LOC_Os03g57340, DnaJ protein, putative, expressed in Oryza sativa

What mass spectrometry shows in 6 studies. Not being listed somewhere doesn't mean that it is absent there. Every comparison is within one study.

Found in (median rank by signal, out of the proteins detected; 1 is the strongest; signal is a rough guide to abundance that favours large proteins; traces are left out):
leaf (Oryza sativa with Magnaporthe oryzae); #260 of 2300 (1 study)
leaf; #630 of 6200 (3 studies, 470 to 3000)
shoot (Oryza sativa with Rhizoctonia solani); #750 of 4300 (1 study)
shoot; #980 of 4300 (1 study)
seedling; #1200 of 4200 (1 study)
anther; #790 of 1700 (1 study)

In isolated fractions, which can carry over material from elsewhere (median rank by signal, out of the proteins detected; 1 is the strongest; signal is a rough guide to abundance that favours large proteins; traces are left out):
shoot, extracellular vesicles; #940 of 3900 (1 study)